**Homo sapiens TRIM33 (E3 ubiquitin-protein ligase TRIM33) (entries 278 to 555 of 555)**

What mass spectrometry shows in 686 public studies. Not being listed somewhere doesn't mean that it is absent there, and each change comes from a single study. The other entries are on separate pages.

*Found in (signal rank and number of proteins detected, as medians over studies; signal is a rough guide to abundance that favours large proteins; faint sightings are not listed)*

• brain endothelial cells	no. 3400 of 8500 (1 study)
• Expi293F cells	no. 2200 of 3400 (1 study)
• aortic endothelial cells	no. 3500 of 8600 (1 study)
• HEK293 Flp-In cells	no. 3400 of 8400 (1 study)
• SD-1 cells	no. 2800 of 5700 (1 study)
• MV4-11 cells	no. 3100 of 7000 (4 studies, 2500 to 3700)
• DAOY cells	no. 2900 of 5900 (2 studies, 2800 to 2900)
• Ishikawa cells	no. 2700 of 5400 (2 studies, 2600 to 2900)
• A549 cells	no. 3200 of 7300 (17 studies, middle half 2600 to 4000)
• SW480 and SW620 cells	no. 2300 of 3700 (1 study)
• Caco-2 cells (Homo sapiens with Severe acute respiratory syndrome coronavirus 2)	no. 3000 of 6100 (2 studies, 2300 to 3600)
• pancreatic islets	no. 2900 of 5800 (2 studies, 2400 to 3400)
• A2780 cells	no. 3300 of 7600 (2 studies, 3100 to 3600)
• Hs 578T cells	no. 2900 of 5600 (2 studies, 1900 to 3800)
• SW480 cells	no. 3200 of 6900 (7 studies, 1000 to 5200)
• dentate gyrus	no. 2700 of 4900 (1 study)
• ERα-CALUX cells	no. 2600 of 4700 (1 study)
• LGG275 astrocytoma cells	no. 2800 of 5300 (1 study)
• ChiPS4 cells	no. 2400 of 3900 (1 study)
• cortical organoids	no. 2900 of 5400 (2 studies, 2800 to 2900)
• A549 cells (Homo sapiens with Influenza A virus)	no. 3600 of 8800 (2 studies, 3400 to 3800)
• pluripotent stem cell-derived neurons	no. 2500 of 4100 (1 study)
• PC-3 cells	no. 3200 of 6900 (7 studies, 2700 to 4500)
• MFM223 and MDA-MB-231 cells	no. 3300 of 6900 (1 study)
• SCC61 cells	no. 2300 of 3300 (1 study)
• SNU-423 cells	no. 3200 of 6600 (1 study)
• Calu-3 cells	no. 3400 of 7400 (1 study)
• pluripotent stem cells	no. 3000 of 5600 (1 study)
• Hep3B2.1-7 cells	no. 3200 of 6600 (1 study)
• HaCaT cells (Homo sapiens with Human alphaherpesvirus 1)	no. 3200 of 6600 (1 study)
• pancreatic stellate cells	no. 2600 of 4200 (1 study)
• cultured cancer cells	no. 3600 of 8300 (1 study)
• ovarian tumor	no. 3400 of 7300 (3 studies, 3100 to 5000)
• HUVEC	no. 3700 of 8500 (3 studies, 3300 to 4000)
• teratoma	no. 2300 of 3400 (1 study)
• colon organoids	no. 3000 of 5400 (2 studies, 1600 to 4300)
• trophoblast stem cells	no. 2900 of 5200 (2 studies, 2900 to 3000)
• JHOC-5 cells	no. 3400 of 6900 (2 studies, 3200 to 3500)
• HCT-15 cells	no. 3100 of 5900 (2 studies, 3100 to 3200)
• BLM cells	no. 3600 of 7700 (1 study)
• MRC-5 cells	no. 2800 of 4700 (2 studies, 2100 to 3500)
• vertebra bone marrow	no. 3000 of 5400 (1 study)
• monocyte-derived macrophages	no. 3200 of 6300 (2 studies, 2900 to 3600)
• exocrine pancreas	no. 3400 of 6700 (1 study)
• iPSC-derived microglia	no. 3300 of 6700 (2 studies, 3200 to 3500)
• T47D cells	no. 3100 of 5600 (3 studies, 2200 to 3400)
• AC16 cells	no. 3300 of 6500 (2 studies, 3100 to 3600)
• HMy2.C1R cells	no. 3600 of 7700 (1 study)
• T cells	no. 2700 of 4400 (1 study)
• peripheral blood AML blasts	no. 3100 of 5500 (1 study)
• peripheral blood leukemia cells	no. 3100 of 5600 (3 studies, 2800 to 3200)
• A673 cells	no. 3200 of 5900 (2 studies, 3000 to 3400)
• DU145 cells	no. 3300 of 6200 (2 studies, 2300 to 4200)
• synovial membrane	no. 3400 of 7000 (1 study)
• prostate cancer cells	no. 3800 of 8400 (2 studies, 3500 to 4100)
• MD55A3 cells	no. 3600 of 7700 (1 study)
• cardiac organoids	no. 3400 of 6600 (1 study)
• OE33 cells	no. 3100 of 5500 (1 study)
• SCaBER cells	no. 3000 of 5400 (1 study)
• mesenchymal stem cells	no. 3500 of 6900 (2 studies, 3400 to 3500)
• BT-474 cells	no. 3200 of 5800 (4 studies, 2000 to 3400)
• SNU-387 cells	no. 3300 of 6300 (2 studies, 1500 to 5200)
• OV231 cells	no. 3600 of 7200 (1 study)
• NCI-H1975 cells	no. 3700 of 7900 (1 study)
• HEK293T cells (Homo sapiens with Severe acute respiratory syndrome coronavirus 2)	no. 3000 of 5200 (1 study)
• pelvis	no. 3100 of 5400 (1 study)
• naive T cells	no. 3100 of 5400 (1 study)
• kidney endothelial cells	no. 3900 of 8500 (1 study)
• HaCaT cells	no. 3900 of 8400 (3 studies, 2700 to 3900)
• iPSC-derived astrocytes	no. 3100 of 5200 (1 study)
• iPSC-derived dopaminergic neurons	no. 4000 of 8800 (1 study)
• SW1990 cells	no. 3500 of 7000 (1 study)
• fibroblasts (Homo sapiens with Murine respirovirus)	no. 3600 of 7300 (1 study)
• liver endothelial cells	no. 3900 of 8400 (1 study)
• fibroblasts	no. 3600 of 7300 (3 studies, 1700 to 3900)
• A549 cells (Homo sapiens with Human adenovirus C serotype 5)	no. 3200 of 5600 (1 study)
• lung endothelial cells	no. 3900 of 8500 (1 study)
• EGI-1 cells	no. 3200 of 5800 (1 study)
• HepAD38 cells	no. 2800 of 4400 (1 study)
• A375R cells	no. 3200 of 5600 (1 study)
• SK-N-BE(2)-C cells	no. 2900 of 4700 (1 study)
• SK-MEL-147 cells	no. 3800 of 8000 (1 study)
• AML blasts	no. 3300 of 5800 (2 studies, 3000 to 3500)
• MEG-01 cells	no. 3700 of 7300 (2 studies, 3200 to 4100)
• U-87 MG cells	no. 3800 of 7900 (2 studies, 3700 to 3900)
• TT cells	no. 3900 of 8100 (1 study)
• CD4+ T cells	no. 3800 of 7700 (2 studies, 3000 to 4600)
• coronary artery smooth muscle cells	no. 2800 of 4000 (1 study)
• K029A cells	no. 3600 of 6600 (1 study)
• white matter	no. 3700 of 6900 (1 study)
• iPSC-derived endothelial cells	no. 3600 of 6700 (1 study)
• cardiac endothelial cells	no. 4100 of 8400 (1 study)
• 2-cell embryo	no. 3500 of 6100 (1 study)
• blood outgrowth endothelial cells	no. 4100 of 8300 (1 study)
• skin organoid epidermis	no. 3700 of 7100 (1 study)
• MUTZ-3 cells	no. 2900 of 4200 (1 study)
• mobilized peripheral blood CD34+ cells	no. 4100 of 8300 (1 study)
• EA.hy926 cells	no. 4000 of 7900 (2 studies, 3600 to 4400)
• SUM159PT cells	no. 3400 of 5600 (5 studies, 1700 to 3900)
• 1BR3-hTERT cells	no. 3900 of 7400 (1 study)
• blastocyst	no. 3500 of 5800 (1 study)
• differentiated neural progenitor cells	no. 3500 of 5900 (1 study)
• PANC-1 cells	no. 4100 of 7800 (3 studies, 2700 to 5200)
• BJ-5ta cells	no. 3700 of 6400 (1 study)
• H441 cells	no. 4100 of 7700 (2 studies, 3800 to 4300)
• LNCaP cells	no. 3700 of 6400 (4 studies, 3100 to 4200)
• leukemic stem/progenitor cells	no. 4100 of 7800 (1 study)
• MRC-5 cells (Homo sapiens with Simian adenovirus Y25 with Severe acute respiratory syndrome coronavirus 2)	no. 3600 of 5900 (1 study)
• stem cell-derived islets	no. 3200 of 4700 (1 study)
• mammary xenograft tumor (Homo sapiens with Mus musculus)	no. 4200 of 8100 (1 study)
• blood neutrophils	no. 3300 of 5000 (1 study)
• A549-ACE2 cells (Homo sapiens with Severe acute respiratory syndrome-related coronavirus)	no. 3300 of 4800 (1 study)
• IGROV1 cells	no. 3400 of 5200 (1 study)
• testis	no. 3600 of 5700 (1 study)
• LS174T cells	no. 3700 of 6000 (1 study)
• LX-2 cells	no. 4100 of 7300 (2 studies, 3800 to 4400)
• BE(2)-C cells	no. 4200 of 7400 (1 study)
• liver	no. 3500 of 5300 (3 studies, 3500 to 4700)
• dermal fibroblasts	no. 3800 of 5900 (3 studies, 3500 to 4000)
• pancreatic tumor	no. 4500 of 8200 (2 studies, 3600 to 5300)
• skin tumor	no. 4000 of 6500 (1 study)
• Ewing sarcoma cells	no. 4200 of 7300 (1 study)
• DKFZ-BT40 cells	no. 3700 of 5600 (1 study)
• umbilical vein endothelial cells	no. 4000 of 6500 (1 study)
• CD8+ CAR-T cells	no. 4000 of 6400 (1 study)
• tumor	no. 4000 of 6200 (1 study)
• brain organoids (Homo sapiens with Oropouche virus)	no. 3600 of 5200 (1 study)
• vertebra	no. 3800 of 5700 (1 study)
• enteroids	no. 4000 of 6300 (1 study)
• pelvis bone marrow	no. 3700 of 5500 (1 study)
• adrenal gland	no. 4000 of 6300 (1 study)
• placenta barrier model	no. 4300 of 7000 (1 study)
• breast	no. 3900 of 5900 (1 study)
• prefrontal cortex	no. 4700 of 8500 (1 study)
• valve interstitial cells	no. 4500 of 7600 (1 study)
• VL-17A cells	no. 4100 of 6100 (1 study)
• cancer-associated fibroblasts	no. 4300 of 6700 (2 studies, 4000 to 4600)
• colorectal tumor	no. 4700 of 8000 (2 studies, 3600 to 5900)
• IMR-90 cells	no. 4600 of 7500 (1 study)
• OPM-2 cells	no. 4800 of 8100 (1 study)
• midbrain organoids	no. 4200 of 6300 (1 study)
• glioma stem cells	no. 5000 of 8500 (2 studies, 3700 to 6300)
• kidney tubulointerstitium	no. 4500 of 6800 (1 study)
• NCI-H2030 cells	no. 4300 of 6200 (1 study)
• liver sinusoidal endothelial cells	no. 4600 of 6800 (1 study)
• pericytes (Homo sapiens with Severe acute respiratory syndrome coronavirus 2)	no. 4500 of 6500 (1 study)
• pericytes (Homo sapiens with Human immunodeficiency virus 1 with Severe acute respiratory syndrome coronavirus 2)	no. 4500 of 6500 (1 study)
• metastatic pancreatic ductal adenocarcinoma tumor	no. 4700 of 7000 (1 study)
• pancreatic neuroendocrine neoplasm	no. 4700 of 7000 (1 study)
• iPSC-derived macrophages	no. 5400 of 9100 (1 study)
• head and neck squamous cell carcinoma tumor	no. 5700 of 9200 (1 study)
• cholangiocytes	no. 5100 of 7500 (1 study)

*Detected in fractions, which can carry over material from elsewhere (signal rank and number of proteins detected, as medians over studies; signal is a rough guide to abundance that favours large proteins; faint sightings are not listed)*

• MIA PaCa-2 cells, cell surface	no. 220 of 1300 (1 study)
• BV-173 cells, cell surface	no. 390 of 2500 (1 study)
• SEM cells, cell surface	no. 490 of 2400 (1 study)
• HCT116 cells, nucleus	no. 490 of 2300 (1 study)
• MCF-7 cells, extracellular vesicles	no. 490 of 2000 (1 study)
• PANC-1 cells, cell surface	no. 430 of 1400 (1 study)
• HEK293F cells, nucleus	no. 820 of 5100 (1 study)
• fibroblasts, nucleus	no. 1100 of 6600 (1 study)
• K562 cells, NP-40-soluble fraction	no. 1100 of 5400 (1 study)
• fibroblasts, nucleus (Homo sapiens with Murine respirovirus)	no. 1200 of 6600 (1 study)
• rhabdomyosarcoma cells, membranes	no. 1200 of 4500 (1 study)
• naive pluripotent stem cells, chromatin	no. 1600 of 5600 (1 study)

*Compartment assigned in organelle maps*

• nucleus	NCI-H1568 cells, NCI-H1975 cells, NCI-H2009 cells, NCI-H727 cells, U2OS cells, CFBE41o- cells

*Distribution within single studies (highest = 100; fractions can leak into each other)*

• MCF7 cells 100, LCC2 cells 95, HCC70 cells 54, HCC1937 cells 49, down to HCC1187 cells 33
• MCF7 cells 100, BT-20 cells 75, HCC38 cells 61, CAL-51 cells 48, down to T47D cells 29
• SEM cells cell surface 100, BV-173 cells cell surface 83
• UT-7 cells 100, RS4;11 cells 75, THP-1 cells 70, SET-2 cells 60, down to SD-1 cells 35
• SH-4 cells 100, G-361 cells 74, SK-MEL-3 cells 66, A375 cells 64, down to RPMI-7951 cells 35
• KYSE-270 cells 100, SU.86.86 cells 68, COR-L24 cells 57, TT cells 18
• induced pluripotent stem cells 100, iPSC-derived endothelial cells 19, HUVEC 14
• Jurkat cells 100, HEK293T cells 95, CAL-33 cells 75, SK-N-AS cells 47
• HEK293T cells 100, HCT116 cells 95, U2OS cells 76, RPE1 cells 54
• MCF7 cells 100, SK-MEL-2 cells 98, A431 cells 76, LPS141 cells 43, down to NCI-H2030 cells 17
• HPAC cells 100, Panc 10.05 cells 95, MIA PaCa-2 cells 29, PANC-1 cells 22, down to SW1990 cells 13
• MCF7 cells 100, HEK293 cells 38, K562 cells 33, RKO cells 32, down to LNCaP cells 8
• fractions of neural stem cells: nucleus 100, whole 57, cytosol 43
• MOLM-16 cells 100, K562 cells 58, NOMO-1 cells 36
• fractions of HEK293T cells: whole 100, microsomes 57, REEP5-positive ER membrane vesicles 46

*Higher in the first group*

• toxic epidermal necrolysis vs healthy skin [pan-cytokeratin-positive keratinocytes laser-microdissected from FFPE skin biopsies of people]: quantified only in TEN (n=5)
• invasive carcinoma vs FOXJ1-negative epithelium [laser-microdissected epithelial cells from human fallopian tube lesions and high-grade serous carcinoma]: 1.7-fold (n=6)
• heat shock vs control [crude chromatin fraction of human HEK293 cells]: 2.4-fold (n=3)
• heat shock followed by recovery vs control [crude chromatin fraction of human HEK293 cells]: 1.7-fold (n=3)
• day 11 vs day 7 of culture [human hematopoietic stem cells cultured ex vivo]: 2.9-fold (n=4)
• HCMV infection (72 h) vs mock, in ZAP knockout cells [human HFF-1 foreskin fibroblasts]: 1.6-fold (n=4)
• hepatocellular carcinoma tumor vs adjacent non-tumor tissue [liver tissue from patients with hepatocellular carcinoma]: 2.5-fold (n=124)
• 10 nM R1881 vs ethanol vehicle [human LNCaP cells grown in charcoal-stripped serum medium]: 1.6-fold (n=3)
• large cell neuroendocrine carcinoma vs adenocarcinoma [early-stage non-small cell lung cancer tumours]: 1.7-fold (n=10)
• hypoxia (1% O2, 24 h) vs normoxia (20% O2, 24 h) [primary proximal tubular epithelial cells cultured from human kidney]: 1.4-fold (n=3)
• olaparib vs DMSO, both ARH3 knockout with 90 min H2O2 [chromatin fraction of human U2OS ARH3 knockout cells]: 2-fold (n=4)

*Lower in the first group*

• vemurafenib (24 h) vs untreated [human A375 melanoma cells]: 1.6-fold (n=3)
• NS1 G184R vs NS1 G184 virus (dsRNA-binding mutant, F103/M106 background) [human A549 cells]: 1.7-fold (n=6)
• RS-35d (20 µM, 24 h) vs DMSO vehicle [human BxPC-3 pancreatic ductal adenocarcinoma cells]: 1.7-fold (n=3)
• cortical organoids (IDMA medium) vs undifferentiated iPSCs [10-week cortical organoids differentiated from human induced pluripotent stem cells vs human induced pluripotent stem cells (UCLiOO017-A-1 line)]: 2.2-fold (n=3)
• cortical organoids (BrainPhys medium) vs undifferentiated iPSCs [10-week cortical organoids differentiated from human induced pluripotent stem cells vs human induced pluripotent stem cells (UCLiOO017-A-1 line)]: 4.3-fold (n=3)
• Torin2 (24 h) vs DMSO [human HMC3 microglial cells]: 1.5-fold (n=3)
• day 7 vs day 0 of differentiation [human imBMEP-A immortalized bone marrow erythroid progenitor cells]: 4.5-fold (n=8)
• Ngn2-induced neurons (18 days) vs hiPSCs [human hiPSC-derived Ngn2-induced neurons vs human hiPSCs]: 1.8-fold (n=2)
• 9 days of differentiation vs undifferentiated iPSCs [human iPSC-derived NGN2-induced glial-free excitatory neurons (igNeurons) differentiated from iPSCs]: 2.1-fold (n=3)
• day 40 neurons vs undifferentiated iPSCs [human iPSC-derived NGN2-induced glial-free excitatory neurons (igNeurons) differentiated from iPSCs]: 4.6-fold (n=3)
• day 7 of neuronal induction vs undifferentiated iPSCs [human iPSC-derived cells carrying doxycycline-inducible NGN2, cultured feeder-free]: 1.9-fold (n=3)
• day 14 of neuronal induction vs undifferentiated iPSCs [human iPSC-derived cells carrying doxycycline-inducible NGN2, cultured feeder-free]: 1.7-fold (n=3)
• day 60 vs day 5 of maturation, cTnC D65A mutant [human iPSC-derived cardiomyocytes]: 6.1-fold (n=3)
• iPSC-derived endothelial cells (day 21) vs undifferentiated iPSCs [human iPSC-derived endothelial cells vs human induced pluripotent stem cells]: 4.6-fold (n=3)
• day 17 of differentiation vs day 0 [human induced pluripotent stem cells differentiated into keratinocytes in culture]: 1.7-fold (n=5)
• day 14 of neuronal differentiation vs undifferentiated iPSCs [human KOLF2.1J iPSCs differentiated into neurons in culture]: 1.5-fold (n=5)
• day 21 of neuronal differentiation vs undifferentiated iPSCs [human KOLF2.1J iPSCs differentiated into neurons in culture]: 1.6-fold (n=5)
• day 28 of neuronal differentiation vs undifferentiated iPSCs [human KOLF2.1J iPSCs differentiated into neurons in culture]: 1.5-fold (n=5)
• day 5 vs day 0 of doxycycline-induced NGN3 differentiation [human NGN3-inducible iPSC-derived neurons (NGN3m line) differentiated in culture]: 1.9-fold (n=3)
• day 5 vs day 3 of doxycycline-induced NGN3 differentiation [human NGN3-inducible iPSC-derived neurons (NGN3m line) differentiated in culture]: 1.6-fold (n=3)
• day 4 of differentiation vs day 0 iPSCs [human Ff-I01 iPSCs differentiated into hepatocyte-like cells in 2D culture]: 1.6-fold (n=2)
• day 13 of differentiation vs day 0 iPSCs [human Ff-I01 iPSCs differentiated into hepatocyte-like cells in 2D culture]: 1.7-fold (n=3)
• day 17 of differentiation vs day 0 iPSCs [human Ff-I01 iPSCs differentiated into hepatocyte-like cells in 2D culture]: 3.4-fold (n=2)
• day 21 of differentiation vs day 0 iPSCs [human Ff-I01 iPSCs differentiated into hepatocyte-like cells in 2D culture]: 3.3-fold (n=3)
• heat shock (0 h recovery) vs mock shock [NP-40-soluble proteins of human K562 cells]: 1.6-fold (n=3)
• heat shock (1 h recovery) vs mock shock [NP-40-soluble proteins of human K562 cells]: 1.5-fold (n=3)
• heat shock (2 h recovery) vs mock shock [NP-40-soluble proteins of human K562 cells]: 1.4-fold (n=3)
• heat shock (3 h recovery) vs mock shock [NP-40-soluble proteins of human K562 cells]: 1.4-fold (n=3)
• PUM2 siRNA vs non-targeting siRNA [human KGN granulosa tumor cells]: 1.8-fold (n=3)
• palbociclib (7 days) vs DMSO, in serum-containing medium [human MDA-MB-231 breast cancer cells]: 1.5-fold (n=2)
• palbociclib (7 days) vs DMSO, serum-free medium for the last 24 h [human MDA-MB-231 breast cancer cells]: 1.4-fold (n=3)
• radioresistant vs parental (radiosensitive) [human MDA-MB-231 triple-negative breast cancer cells]: 1.7-fold (n=3)
• neural progenitor cells vs pluripotent stem cells [neural progenitor cells differentiated from human induced pluripotent stem cells vs human induced pluripotent stem cells]: 1.6-fold (n=6)
• day 59 duct-like organoids vs day 13 pancreatic progenitors [pancreatic cells differentiated in vitro from human embryonic stem cell line HUES8]: 1.5-fold (n=3)
• day 18 vs day 0 of neuronal induction, 2D culture [human ReNcell neural stem cells differentiated into neurons]: 1.5-fold (n=2)
• vemurafenib-resistant vs vemurafenib-sensitive parental cells [human RKO colon carcinoma cells]: 1.6-fold (n=7)
• retinoic acid (7 days) vs vehicle [human SH-SY5Y neuroblastoma cells]: quantified only in vehicle 7 d (n=3)
• FT671 vs DMSO, undifferentiated [human SH-SY5Y neuroblastoma cells]: 1.6-fold (n=3)
• aging vs control [human WI-38 fibroblast cells]: 2.3-fold

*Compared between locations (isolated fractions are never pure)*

• nucleus vs cytoplasm in mock-infected cells [Homo sapiens cultured cells]: 4.3-fold higher (n=4)
• fibroblasts vs iPSCs [Homo sapiens]: 1.5-fold lower (n=3)
• foreskin fibroblasts vs H9 embryonic stem cells [Homo sapiens]: 1.7-fold lower (n=3)
• foreskin fibroblasts vs HS980 embryonic stem cells [Homo sapiens]: 1.4-fold lower (n=3)
• nuclear fraction vs cytoplasmic fraction [Homo sapiens HEK293F cells]: 11-fold higher (n=4)
• microsomes vs cell lysate [human HEK293T cells expressing cleavable epitope-tagged REEP5]: 1.8-fold lower (n=3)
• microsomes vs cell lysate [human HEK293T cells expressing cleavable epitope-tagged SEC61b]: 1.8-fold lower (n=3)
• HUVECs vs iPSCs [Homo sapiens]: 6.4-fold lower (n=3)
• MCF-7 vs HEK293 cells [Homo sapiens]: 5.7-fold higher (n=3)
• nucleus vs whole cell input [human neural stem cells]: 1.8-fold higher (n=4)
• nucleus vs cytosol [human neural stem cells]: 2.2-fold higher (n=4)
• RKO cells vs iPSCs [Homo sapiens]: 1.3-fold higher (n=3)

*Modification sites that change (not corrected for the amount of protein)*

• K763 acetylation (Q9UPN9): MS-275 (3 µM, 6 h) vs untreated [human HAP1 cells]: 1.4-fold lower (n=3)
• K763 acetylation (Q9UPN9): MS-275 (3 µM, 24 h) vs untreated [human HAP1 cells]: 1.4-fold lower (n=3)
• K763 acetylation (Q9UPN9): KANSL2 knockout vs wild type [human JJN3 multiple myeloma cells]: 1.8-fold higher (n=4)
• K769 acetylation (Q9UPN9): KANSL2 knockout vs wild type [human JJN3 multiple myeloma cells]: 1.7-fold higher (n=4)
• K774 acetylation (Q9UPN9): KANSL2 knockout vs wild type [human JJN3 multiple myeloma cells]: 1.5-fold higher (n=4)
• K793 acetylation (Q9UPN9): KANSL2 knockout vs wild type [human JJN3 multiple myeloma cells]: 1.5-fold higher (n=4)
• K796 acetylation (Q9UPN9): KANSL2 knockout vs wild type [human JJN3 multiple myeloma cells]: 2.4-fold higher (n=4)
• K861 acetylation (Q9UPN9): KANSL2 knockout vs wild type [human JJN3 multiple myeloma cells]: 2-fold higher (n=4)
• S1119 phosphorylation (Q9UPN9): 30 min anti-IgM stimulation vs unstimulated, both with DMSO solvent [human BL-2 Burkitt lymphoma cells]: 2.9-fold higher (n=2)
• S1119 phosphorylation (Q9UPN9): MRTX1257 (24 h) vs DMSO [human NCI-H358 lung cancer cells]: 2.7-fold lower (n=4)
• S1119 phosphorylation (Q9UPN9): Salmonella infection (30 min) vs uninfected [human HCT116 cells]: 1.9-fold higher (n=3)
• S1119 phosphorylation (Q9UPN9): Salmonella infection for 2 h vs 30 min [human HCT116 cells]: 1.6-fold lower (n=3)
• S1119 phosphorylation (Q9UPN9): FGF4 (1 h) vs untreated [human MCF-7 breast cancer cells]: 8.4-fold higher (n=3)
• S1119 phosphorylation (Q9UPN9): MRTX1257 (24 h) vs DMSO [human MIA PaCa-2 pancreatic cancer cells]: 1.6-fold lower (n=4)
• S1119 phosphorylation (Q9UPN9): vvDD-IL2 vaccinia virus infection vs mock [human PANC-1 pancreatic carcinoma cells]: 2.3-fold higher (n=4)
• S1119 phosphorylation (Q9UPN9): USP7 inhibitor (2 h) vs untreated [human retinal pigment epithelial cells]: 2.4-fold lower (n=3)
• S1119 phosphorylation (Q9UPN9): USP7 inhibitor (4 h) vs untreated [human retinal pigment epithelial cells]: 2.2-fold lower (n=2)
• S1119 phosphorylation (Q9UPN9): okadaic acid vs untreated [human retinal pigment epithelial cells]: 1.6-fold higher (n=3)
• S1119 phosphorylation (Q9UPN9): LY2874455 (100 nM) vs FGF1 (100 ng/ml) [human RMS559 rhabdomyosarcoma cells (FGFR4 V550L)]: 5.8-fold lower (n=3)
• S1119 phosphorylation (Q9UPN9): 1Ins analog (10 nM, 15 min) vs unstimulated [human SH-SY5Y neuroblastoma cells, serum-starved for 4 h]: 2.4-fold higher (n=6)
• S1119 phosphorylation (Q9UPN9): SCF (8 min) vs untreated [human skin-derived mast cells cultured from skin]: 14-fold higher (n=3)
• S1119 phosphorylation (Q9UPN9): SCF (30 min) vs untreated [human skin-derived mast cells cultured from skin]: 7.8-fold higher (n=3)
• S1119 phosphorylation (Q9UPN9): SCF (8 min) vs untreated [human skin-derived mast cells cultured from foreskin tissue]: 14-fold higher (n=3)
• S1119 phosphorylation (Q9UPN9): SCF (30 min) vs untreated [human skin-derived mast cells cultured from foreskin tissue]: 7.8-fold higher (n=3)
• S1119 phosphorylation (Q9UPN9): MRTX1257 (24 h) vs DMSO [human SW837 colorectal cancer cells]: 1.4-fold lower (n=4)
• S1119 phosphorylation (Q9UPN9): lipid-tethered Siglec-9 glycopolypeptide vs vehicle, both with LPS for 5 min [CMAS knockout THP-1 macrophages stimulated with LPS]: 1.8-fold higher (n=3)
• S1119 phosphorylation (Q9UPN9): trametinib (1 µM, 2 h) vs DMSO [human WM239a melanoma cells stably expressing BRAF V600E]: 9.4-fold lower (n=4)
• S622 phosphorylation (Q9UPN9): 10% serum (10 min) vs untreated [human HaCaT cells]: 27-fold higher (n=4)
• S622 phosphorylation (Q9UPN9): 10% serum (10 min) vs untreated [human ML-1 cells]: 1.8-fold higher (n=4)
• S644 phosphorylation (Q9UPN9): 10% serum (10 min) vs untreated [human BT-474 cells]: 1.7-fold higher (n=4)
• S644 phosphorylation (Q9UPN9): 10% serum (10 min) vs untreated [human cardiac myocytes (HCM) in culture]: 1.8-fold higher (n=4)
• S644 phosphorylation (Q9UPN9): 10% serum (10 min) vs untreated [human DLD-1 cells]: 1.8-fold higher (n=4)
• S644 phosphorylation (Q9UPN9): 10% serum (10 min) vs untreated [human MIA PaCa-2 cells]: 1.7-fold higher (n=4)
• S727 phosphorylation (Q9UPN9): additional 10% serum (10 min) vs untreated [human SU-DHL-4 cells]: 7.6-fold higher (n=4)
• T815 phosphorylation (Q9UPN9): 10% serum (10 min) vs untreated [human BT-474 cells]: 1.7-fold lower (n=4)
• T815 phosphorylation (Q9UPN9): 10% serum (10 min) vs untreated [human HaCaT cells]: 12-fold lower (n=4)